# LOC123119132, RRM domain-containing protein, Triticum aestivum [A0A3B6MJX3]

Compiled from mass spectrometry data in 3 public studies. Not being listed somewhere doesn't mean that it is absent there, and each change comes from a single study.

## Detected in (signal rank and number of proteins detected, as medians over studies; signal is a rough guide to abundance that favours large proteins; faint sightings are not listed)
• wheat flour | #260 of 1900 (1 study)
• sourdough (microbial community with Triticum aestivum) | #380 of 2500 (1 study)
• sourdough bread (microbial community with Triticum aestivum) | #320 of 1800 (1 study)
• yeast bread (Triticum aestivum with Saccharomyces cerevisiae) | #340 of 1400 (1 study)
• root | #1300 of 6100 (1 study)

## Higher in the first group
• leaves of hydroponically grown wheat seedlings (cultivar Leningradskaya 6) | drought (20% PEG-6000, 8 days) vs control | 1.5-fold (n=3)